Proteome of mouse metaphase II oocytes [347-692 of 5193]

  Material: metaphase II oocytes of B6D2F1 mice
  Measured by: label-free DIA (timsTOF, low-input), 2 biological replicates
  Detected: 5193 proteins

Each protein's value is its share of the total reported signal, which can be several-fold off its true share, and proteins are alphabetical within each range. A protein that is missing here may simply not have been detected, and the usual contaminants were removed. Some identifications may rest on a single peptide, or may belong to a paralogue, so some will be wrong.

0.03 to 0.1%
symbol	protein_name
Abhd12	Lysophosphatidylserine lipase ABHD12
Aco1	Cytoplasmic aconitate hydratase
Aco2	Aconitate hydratase, mitochondrial
Acot8	Acyl-coenzyme A thioesterase 8
Acsl1	Long-chain-fatty-acid--CoA ligase 1
Actn4	Alpha-actinin-4
Actr2	Actin-related protein 2
Adprh	ADP-ribosylhydrolase ARH1
Aifm1	Apoptosis-inducing factor 1, mitochondrial
Aip	AH receptor-interacting protein
Akap12	A-kinase anchor protein 12
Aldh6a1	Methylmalonate-semialdehyde/malonate-semialdehyde dehydrogenase [acylating], mitochondrial
Ap1m1	AP-1 complex subunit mu-1
Ap1m2	AP-1 complex subunit mu-2
Ap2b1	AP-2 complex subunit beta
Apoo	MICOS complex subunit Mic26
Arcn1	Coatomer subunit delta
Arf5	ADP-ribosylation factor 5
Arl3	ADP-ribosylation factor-like protein 3
Aspscr1	Tether containing UBX domain for GLUT4
Atp1a1	Sodium/potassium-transporting ATPase subunit alpha-1
Atp5f1c	ATP synthase F(1) complex subunit gamma, mitochondrial
Atp5pb	ATP synthase peripheral stalk subunit b, mitochondrial
Atp6v0d1	V-type proton ATPase subunit d 1
Cbr1	Carbonyl reductase [NADPH] 1
Ccdc117	Coiled-coil domain-containing protein 117
Cct4	T-complex protein 1 subunit delta
Cct5	T-complex protein 1 subunit epsilon
Cdk5	Cyclin-dependent kinase 5
Cdv3	Protein CDV3
Cept1	Choline/ethanolaminephosphotransferase 1
Chchd3	MICOS complex subunit Mic19
Chdh	Choline dehydrogenase, mitochondrial
Clpb	Mitochondrial disaggregase
Clu	Clusterin
Cmpk1	UMP-CMP kinase
Coasy	Bifunctional coenzyme A synthase
Cops4	COP9 signalosome complex subunit 4
Cops5	COP9 signalosome complex subunit 5
Coro1c	Coronin-1C
Cox4i1	Cytochrome c oxidase subunit 4 isoform 1, mitochondrial
Cpt2	Carnitine O-palmitoyltransferase 2, mitochondrial
Cse1l	Exportin-2
Ctps1	CTP synthase 1
Cyb5r3	NADH-cytochrome b5 reductase 3
Dbt	Lipoamide acyltransferase component of branched-chain alpha-keto acid dehydrogenase complex, mitochondrial
Dcaf8	DDB1- and CUL4-associated factor 8
Ddx1	ATP-dependent RNA helicase DDX1
Diaph1	Protein diaphanous homolog 1
Dnaja4	DnaJ homolog subfamily A member 4
Dnajc7	DnaJ homolog subfamily C member 7
Dnm1l	Dynamin-1-like protein
Dppa5a	Developmental pluripotency-associated protein 5A
Dync1h1	Cytoplasmic dynein 1 heavy chain 1
Eea1	Early endosome antigen 1
Eif1ax	Eukaryotic translation initiation factor 1A, X-chromosomal
Eif2s1	Eukaryotic translation initiation factor 2 subunit 1
Eif2s3y	Eukaryotic translation initiation factor 2 subunit 3, Y-linked
Eif4e1b	Eukaryotic translation initiation factor 4E type 1B
Eif5a	Eukaryotic translation initiation factor 5A-1
Elob	Elongin-B
Eprs1	Bifunctional glutamate/proline--tRNA ligase
Etf1	Eukaryotic peptide chain release factor subunit 1
Fau	Ubiquitin-like FUBI-ribosomal protein eS30 fusion protein
Fkbp4	Peptidyl-prolyl cis-trans isomerase FKBP4
Flnb	Filamin-B
Fxr1	RNA-binding protein FXR1
Ganab	Neutral alpha-glucosidase AB
Gars1	Glycine--tRNA ligase
Glrx3	Glutaredoxin-3
Gnpda2	Glucosamine-6-phosphate deaminase 2
Grhpr	Glyoxylate reductase/hydroxypyruvate reductase
Gstp1	Glutathione S-transferase P 1
Gstt2	Glutathione S-transferase theta-2
Gys1	Glycogen [starch] synthase, muscle
H2ac4/H2ac6/H2ac7/…	Histone H2A type 1-B
Hadha	Trifunctional enzyme subunit alpha, mitochondrial
Hadhb	Trifunctional enzyme subunit beta, mitochondrial
Hars1	Histidine--tRNA ligase, cytoplasmic
Hmgb2	High mobility group protein B2
Hnrnpa2b1	Heterogeneous nuclear ribonucleoproteins A2/B1
Hnrnpc	Heterogeneous nuclear ribonucleoproteins C1/C2
Hnrnpk	Heterogeneous nuclear ribonucleoprotein K
Hspa1l	Heat shock 70 kDa protein 1-like
Hspa4l	Heat shock 70 kDa protein 4L
Huwe1	E3 ubiquitin-protein ligase HUWE1
Iars1	Isoleucine--tRNA ligase, cytoplasmic
Ifrd1	Interferon-related developmental regulator 1
Immt	MICOS complex subunit Mic60
Impdh2	Inosine-5'-monophosphate dehydrogenase 2
Ipo5	Importin-5
Ipo8	Importin-8
Kcna10	Potassium voltage-gated channel subfamily A member 10
Kdm2b	Lysine-specific demethylase 2B
Kgd4	Alpha-ketoglutarate dehydrogenase component 4
Khdc1c	KH homology domain-containing protein 1C
Lamp1	Lysosome-associated membrane glycoprotein 1
Letm1	Mitochondrial proton/calcium exchanger protein
Lrrc47	Leucine-rich repeat-containing protein 47
Lrrc59	Leucine-rich repeat-containing protein 59
Lsm3	U6 snRNA-associated Sm-like protein LSm3
Lyplal1	Lysophospholipase-like protein 1
Map4	Microtubule-associated protein 4
Mapk1	Mitogen-activated protein kinase 1
Mapk3	Mitogen-activated protein kinase 3
Mfge8	Lactadherin
Mlec	Malectin
Mms19	MMS19 nucleotide excision repair protein homolog
Mrpl40	Large ribosomal subunit protein mL40
Mtmr7	Phosphatidylinositol-3-phosphate phosphatase MTMR7
Myh10	Myosin-10
Myh11	Myosin-11
Ncstn	Nicastrin
Ndufa13	NADH dehydrogenase [ubiquinone] 1 alpha subcomplex subunit 13
Nln	Neurolysin, mitochondrial
Nsfl1c	NSFL1 cofactor p47
Nt5c2	Cytosolic purine 5'-nucleotidase
Nup93	Nuclear pore complex protein Nup93
Nutf2	Nuclear transport factor 2
Opa1	Dynamin-like GTPase OPA1, mitochondrial
Pank2	Pantothenate kinase 2, mitochondrial
Pc	Pyruvate carboxylase, mitochondrial
Pcna	Proliferating cell nuclear antigen
Pdhb	Pyruvate dehydrogenase E1 component subunit beta, mitochondrial
Pdxdc1	Pyridoxal-dependent decarboxylase domain-containing protein 1
Pfn2	Profilin-2
Pgam1	Phosphoglycerate mutase 1
Pgk1	Phosphoglycerate kinase 1
Phf13	PHD finger protein 13
Plat	Tissue-type plasminogen activator
Pls3	Plastin-3
Polr2g	DNA-directed RNA polymerase II subunit RPB7
Por	NADPH--cytochrome P450 reductase
Ppa1	Inorganic pyrophosphatase
Psma1	Proteasome subunit alpha type-1
Psma3	Proteasome subunit alpha type-3
Psma4	Proteasome subunit alpha type-4
Psma6	Proteasome subunit alpha type-6
Psmc1	26S proteasome regulatory subunit 4
Psmd2	26S proteasome non-ATPase regulatory subunit 2
Psmd9	26S proteasome non-ATPase regulatory subunit 9
Ptbp2	Polypyrimidine tract-binding protein 2
Puf60	Poly(U)-binding-splicing factor PUF60
Qars1	Glutamine--tRNA ligase
Rab1a	Ras-related protein Rab-1A
Rab3gap2	Rab3 GTPase-activating protein non-catalytic subunit
Rab5c	Ras-related protein Rab-5C
Rac1	Ras-related C3 botulinum toxin substrate 1
Rars1	Arginine--tRNA ligase, cytoplasmic
Rbbp7	Histone-binding protein RBBP7
Rbx1	E3 ubiquitin-protein ligase RBX1
Rnf123	E3 ubiquitin-protein ligase RNF123
Rpl11	Large ribosomal subunit protein uL5
Rpl15	Large ribosomal subunit protein eL15
Rpl18	Large ribosomal subunit protein eL18
Rpl22	Large ribosomal subunit protein eL22
Rpl3	Large ribosomal subunit protein uL3
Rpl36	Large ribosomal subunit protein eL36
Rpl4	Large ribosomal subunit protein uL4
Rpl6	Large ribosomal subunit protein eL6
Rpl7a	Large ribosomal subunit protein eL8
Rpl8	Large ribosomal subunit protein uL2
Rpn1	Dolichyl-diphosphooligosaccharide--protein glycosyltransferase subunit 1
Rps12	Small ribosomal subunit protein eS12
Rps16	Small ribosomal subunit protein uS9
Rps19	Small ribosomal subunit protein eS19
Rps2	Small ribosomal subunit protein uS5
Rps3	Small ribosomal subunit protein uS3
Rps4x	Small ribosomal subunit protein eS4
Rps7	Small ribosomal subunit protein eS7
Rragc	Ras-related GTP-binding protein C
Rrm2b	Ribonucleoside-diphosphate reductase subunit M2 B
Sacm1l	Phosphatidylinositol-3-phosphatase SAC1
Sar1a	Small COPII coat GTPase SAR1A
Sart3	Spliceosome associated factor 3, U4/U6 recycling protein
Scfd1	Sec1 family domain-containing protein 1
Skp1	S-phase kinase-associated protein 1
Slc25a1	Tricarboxylate transport protein, mitochondrial
Snx3	Sorting nexin-3
Stub1	E3 ubiquitin-protein ligase CHIP
Surf4	Surfeit locus protein 4
Tab3	TGF-beta-activated kinase 1 and MAP3K7-binding protein 3
Tacc2	Transforming acidic coiled-coil-containing protein 2
Tcl1a	T-cell leukemia/lymphoma protein 1A
Tet2	Methylcytosine dioxygenase TET2
Topbp1	DNA topoisomerase 2-binding protein 1
Tpi1	Triosephosphate isomerase
Tuba3a	Tubulin alpha-3 chain
Tuba4a	Tubulin alpha-4A chain
Tubb1	Tubulin beta-1 chain
Txnl1	Thioredoxin-like protein 1
Uba2	SUMO-activating enzyme subunit 2
Uba6	Ubiquitin-like modifier-activating enzyme 6
Ube2k	Ubiquitin-conjugating enzyme E2 K
Ube2n	Ubiquitin-conjugating enzyme E2 N
Ubr4	E3 ubiquitin-protein ligase UBR4
Uqcrc1	Cytochrome b-c1 complex subunit 1, mitochondrial
Uso1	General vesicular transport factor p115
Usp5	Ubiquitin carboxyl-terminal hydrolase 5
Vac14	Protein VAC14 homolog
Vamp7	Vesicle-associated membrane protein 7
Vapb	Vesicle-associated membrane protein-associated protein B
Vbp1	Prefoldin subunit 3
Vdac2	Non-selective voltage-gated ion channel VDAC2
Vps26a	Vacuolar protein sorting-associated protein 26A
Vta1	Vacuolar protein sorting-associated protein VTA1 homolog
Wdr82	WD repeat-containing protein 82
Xpo7	Exportin-7
Ybx1	Y-box-binding protein 1
Ywhah	14-3-3 protein eta
Zar1	Zygote arrest protein 1
Zc3h12c	Probable ribonuclease ZC3H12C
Zhx3	Zinc fingers and homeoboxes protein 3

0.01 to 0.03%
gene	protein_name
Abhd16a	Phosphatidylserine lipase ABHD16A
Acbd5	Acyl-CoA-binding domain-containing protein 5
Acot7	Cytosolic acyl coenzyme A thioester hydrolase
Ada	Adenosine deaminase
Adh1	Alcohol dehydrogenase 1
Anp32b	Acidic leucine-rich nuclear phosphoprotein 32 family member B
Ap1b1	AP-1 complex subunit beta-1
Asz1	Ankyrin repeat, SAM and basic leucine zipper domain-containing protein 1
Atad1	Outer mitochondrial transmembrane helix translocase
Atg5	Autophagy protein 5
Atl1	Atlastin-1
Atl2	Atlastin-2
Atp2a2	Sarcoplasmic/endoplasmic reticulum calcium ATPase 2
Atp6v1e1	V-type proton ATPase subunit E 1
Atp6v1h	V-type proton ATPase subunit H
Bub3	Mitotic checkpoint protein BUB3
Carhsp1	Calcium-regulated heat stable protein 1
Cd55	Complement decay-accelerating factor, GPI-anchored
Cgn	Cingulin
Chek1	Serine/threonine-protein kinase Chk1
Chmp4b	Charged multivesicular body protein 4b
Cit	Citron Rho-interacting kinase
Creld2	Protein disulfide isomerase Creld2
Csad	Cysteine sulfinic acid decarboxylase
Ctbp2	C-terminal-binding protein 2
Cyc1	Cytochrome c1, heme protein, mitochondrial
Dad1	Dolichyl-diphosphooligosaccharide--protein glycosyltransferase subunit DAD1
Dcun1d1	DCN1-like protein 1
Degs1	Sphingolipid delta(4)-desaturase DES1
Dhfr	Dihydrofolate reductase
Dlat	Dihydrolipoyllysine-residue acetyltransferase component of pyruvate dehydrogenase complex, mitochondrial
Dlst	Dihydrolipoyllysine-residue succinyltransferase component of 2-oxoglutarate dehydrogenase complex, mitochondrial
Dnaaf5	Dynein axonemal assembly factor 5
Eef1b	Elongation factor 1-beta
Eef2k	Eukaryotic elongation factor 2 kinase
Ehd3	EH domain-containing protein 3
Eif2ak3	Eukaryotic translation initiation factor 2-alpha kinase 3
Eif3a	Eukaryotic translation initiation factor 3 subunit A
Eif5	Eukaryotic translation initiation factor 5
Fam162a	Protein FAM162A
Fam3c	Protein FAM3C
Fbp1	Fructose-1,6-bisphosphatase 1
Gk	Glycerol kinase
Gnb2	Guanine nucleotide-binding protein G(I)/G(S)/G(T) subunit beta-2
Hectd1	E3 ubiquitin-protein ligase HECTD1
Hnrnph1	Heterogeneous nuclear ribonucleoprotein H
Idh1	Isocitrate dehydrogenase [NADP] cytoplasmic
Itsn2	Intersectin-2
Krt8	Keratin, type II cytoskeletal 8
Lars1	Leucine--tRNA ligase, cytoplasmic
Lman2	Vesicular integral-membrane protein VIP36
Lpcat1	Lysophosphatidylcholine acyltransferase 1
Lsm7	U6 snRNA-associated Sm-like protein LSm7
Man2c1	Alpha-mannosidase 2C1
Mapre1	Microtubule-associated protein RP/EB family member 1
Mcm2	DNA replication licensing factor MCM2
Naa30	N-alpha-acetyltransferase 30
Naa50	N-alpha-acetyltransferase 50
Nars1	Asparagine--tRNA ligase, cytoplasmic
Nceh1	Neutral cholesterol ester hydrolase 1
Ndufs1	NADH-ubiquinone oxidoreductase 75 kDa subunit, mitochondrial
Nme2	Nucleoside diphosphate kinase B
Ola1	Obg-like ATPase 1
Paxbp1	PAX3- and PAX7-binding protein 1
Pcbp2	Poly(rC)-binding protein 2
Pdha1	Pyruvate dehydrogenase E1 component subunit alpha, somatic form, mitochondrial
Pdpk1	3-phosphoinositide-dependent protein kinase 1
Pex14	Peroxisomal membrane protein PEX14
Pgls	6-phosphogluconolactonase
Pgm2l1	Glucose 1,6-bisphosphate synthase
Pgp	Glycerol-3-phosphate phosphatase
Pisd	Phosphatidylserine decarboxylase proenzyme, mitochondrial
Pithd1	PITH domain-containing protein 1
Pmm1	Phosphomannomutase 1
Ppox	Protoporphyrinogen oxidase
Ppp1r7	Protein phosphatase 1 regulatory subunit 7
Ppp2ca	Serine/threonine-protein phosphatase 2A catalytic subunit alpha isoform
Psmb1	Proteasome subunit beta type-1
Psmb4	Proteasome subunit beta type-4
Psmd11	26S proteasome non-ATPase regulatory subunit 11
Psmd6	26S proteasome non-ATPase regulatory subunit 6
Psmf1	Proteasome inhibitor PI31 subunit
Ptpn11	Tyrosine-protein phosphatase non-receptor type 11
Qdpr	Dihydropteridine reductase
Rab3gap1	Rab3 GTPase-activating protein catalytic subunit
Rab5a	Ras-related protein Rab-5A
Rhoa	Transforming protein RhoA
Rhot2	Mitochondrial Rho GTPase 2
Rmdn3	Regulator of microtubule dynamics protein 3
Rpl10	Large ribosomal subunit protein uL16
Rpl13a	Large ribosomal subunit protein uL13
Rpl19	Large ribosomal subunit protein eL19
Rpl27	Large ribosomal subunit protein eL27
Rps11	Small ribosomal subunit protein uS17
Rps20	Small ribosomal subunit protein uS10
Rps26	Small ribosomal subunit protein eS26
Rrm2	Ribonucleoside-diphosphate reductase subunit M2
Samm50	Sorting and assembly machinery component 50 homolog
Sars1	Serine--tRNA ligase, cytoplasmic
Sec22b	Vesicle-trafficking protein SEC22b
Sec31a	Protein transport protein Sec31A
Serbp1	SERPINE1 mRNA-binding protein 1
Sil1	Nucleotide exchange factor SIL1
Ski	Ski oncogene
Slc12a9	Solute carrier family 12 member 9
Slc3a2	Amino acid transporter heavy chain SLC3A2
Slc7a6os	Probable RNA polymerase II nuclear localization protein SLC7A6OS
Snd1	Staphylococcal nuclease domain-containing protein 1
Spry4	Protein sprouty homolog 4
Stx17	Syntaxin-17
Sucla2	Succinate--CoA ligase [ADP-forming] subunit beta, mitochondrial
Sumo2	Small ubiquitin-related modifier 2
Synj1	Synaptojanin-1
Tbc1d17	TBC1 domain family member 17
Tbcd	Tubulin-specific chaperone D
Tcl1b1	Protein TCL1B1
Tm9sf2	Transmembrane 9 superfamily member 2
Tmem97	Sigma intracellular receptor 2
Tpmt	Thiopurine S-methyltransferase
Tpp2	Tripeptidyl-peptidase 2
Trappc3	Trafficking protein particle complex subunit 3
Trim28	Transcription intermediary factor 1-beta
Ttc9c	Tetratricopeptide repeat protein 9C
Tufm	Elongation factor Tu, mitochondrial
Ubl7	Ubiquitin-like protein 7
Uqcrb	Cytochrome b-c1 complex subunit 7
Uqcrfs1	Cytochrome b-c1 complex subunit Rieske, mitochondrial
Usp15	Ubiquitin carboxyl-terminal hydrolase 15
Vma12	Vacuolar ATPase assembly protein VMA12
Vps35	Vacuolar protein sorting-associated protein 35
Wars1	Tryptophan--tRNA ligase, cytoplasmic
Wdr5	WD repeat-containing protein 5
Zwilch	Protein zwilch homolog